Chaetomium thermophilum 60S ribosomal protein L25-like protein (CTHT_0023650)

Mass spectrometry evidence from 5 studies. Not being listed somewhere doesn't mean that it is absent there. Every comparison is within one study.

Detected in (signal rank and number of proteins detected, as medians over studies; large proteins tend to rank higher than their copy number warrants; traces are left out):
cultured cells  #31 of 5000 (1 study)
mycelium  #290 of 3700 (1 study)

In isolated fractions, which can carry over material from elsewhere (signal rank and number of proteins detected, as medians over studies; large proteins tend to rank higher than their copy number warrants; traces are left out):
cultured cells, high-molecular-weight SEC fractions  #21 of 3000 (1 study)

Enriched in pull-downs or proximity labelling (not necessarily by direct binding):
IgG-Sepharose TAP pull-outs from mycelium of Chaetomium thermophilum | Naa15 pull-down vs untagged wild-type control | 6.5× (n=3)
anti-FLAG pull-downs from Chaetomium thermophilum membranes | SND3-TwinStrep/CCDC47-FLAG pull-down vs wild-type control pull-down | 2× (n=4)